== Zea mays Ubiquitin-conjugating enzyme E2 variant 1C (LOC100279740) ==

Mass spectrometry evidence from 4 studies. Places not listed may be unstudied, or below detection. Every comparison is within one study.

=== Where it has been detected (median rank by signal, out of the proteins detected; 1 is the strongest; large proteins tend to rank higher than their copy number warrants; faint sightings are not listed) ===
root | rank 730 of 5200 (1 study)
leaf (Zea mays with Bipolaris maydis) | rank 350 of 680 (1 study)
leaf | rank 850 of 1600 (2 studies, 780 to 920)